**CHLRE_08g370650v5 (Glucosamine/galactosamine-6-phosphate isomerase domain-containing protein), Chlamydomonas reinhardtii**

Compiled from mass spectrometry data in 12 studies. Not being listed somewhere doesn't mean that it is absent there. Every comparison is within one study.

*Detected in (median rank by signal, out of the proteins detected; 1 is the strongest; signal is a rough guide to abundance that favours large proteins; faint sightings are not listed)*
cultured cells; #930 of 2600 (10 studies, middle half 820 to 1100)

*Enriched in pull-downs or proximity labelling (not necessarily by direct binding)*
anti-HA pull-downs from Chlamydomonas reinhardtii cells; HA-tagged uL5 pull-down (chloramphenicol) vs untagged control pull-down: quantified only in uL5 chloramphenicol (n=3)
anti-HA pull-downs of plastid ribosomes (uL5c-HA) from Chlamydomonas reinhardtii CC-1690 cells vs anti-HA pull-downs from Chlamydomonas reinhardtii CC-1690 cells without HA-tagged protein; uL5c-HA pull-down vs untagged control, both after 180 min at 40 °C: quantified only in L5-HA 180 min heat (n=3)